**Arabidopsis thaliana At5g26710 – Glutamate--tRNA ligase, cytoplasmic**

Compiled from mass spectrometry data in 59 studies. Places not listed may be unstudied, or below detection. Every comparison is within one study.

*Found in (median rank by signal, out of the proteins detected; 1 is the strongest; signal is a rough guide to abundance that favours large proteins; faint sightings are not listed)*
cell suspension culture; rank 220 of 4800 (1 study)
mature pollen; rank 340 of 3700 (1 study)
root; rank 540 of 5700 (6 studies, 270 to 1400)
cultured cells; rank 450 of 3500 (3 studies, 120 to 470)
leaf epidermis (Arabidopsis thaliana with Fusarium graminearum); rank 630 of 3600 (1 study)
shoot; rank 990 of 4400 (5 studies, 420 to 1700)
leaf epidermis; rank 920 of 3700 (1 study)
whole plant; rank 1100 of 4600 (5 studies, 630 to 2800)
seedling; rank 1000 of 4200 (18 studies, middle half 730 to 1300)
dry seed; rank 920 of 2800 (1 study)
rosette; rank 1100 of 3100 (4 studies, 530 to 1400)
seed; rank 750 of 1400 (3 studies, 720 to 1000)
embryo; rank 900 of 1900 (1 study)
leaf; rank 1200 of 2900 (10 studies, middle half 990 to 1600)
seedling (Arabidopsis thaliana with Actinacidiphila bryophytorum); rank 1200 of 2400 (1 study)
seedling (Arabidopsis thaliana with Actinacidiphila cocklensis); rank 1300 of 2400 (1 study)

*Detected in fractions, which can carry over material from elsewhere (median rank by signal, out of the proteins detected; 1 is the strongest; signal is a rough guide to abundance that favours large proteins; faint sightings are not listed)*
cell suspension culture, soluble fraction; rank 440 of 6000 (1 study)
cultured cells, clathrin-coated vesicles; rank 340 of 3400 (1 study)
seed, polysomes; rank 700 of 5300 (1 study)
cotyledon, soluble fraction; rank 440 of 1800 (1 study)
inflorescence, nuclei-enriched extract; rank 700 of 3200 (1 study)
seed, monosomes; rank 1200 of 6300 (1 study)

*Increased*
amiNAA10 knockdown vs wild type [leaves of Arabidopsis thaliana]: 1.5-fold (n=3)

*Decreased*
72 h vs 48 h after imbibition [seeds of Arabidopsis thaliana Col-0]: 5.2-fold (n=3)
carbon starvation vs control with carbon [Arabidopsis thaliana Col-0 plants]: 2.3-fold (n=4)
nitrogen starvation vs control with nitrogen [Arabidopsis thaliana Col-0 plants]: 2.5-fold (n=4)
nitrogen starvation vs control with nitrogen, in atg5 knockout [Arabidopsis thaliana plants]: 2.4-fold (n=4)
nitrogen starvation vs control with nitrogen, in atg7 knockout [Arabidopsis thaliana plants]: 2.5-fold (n=4)
nitrogen starvation vs control with nitrogen, in atg8 nine-gene mutant [Arabidopsis thaliana plants]: 2.7-fold (n=4)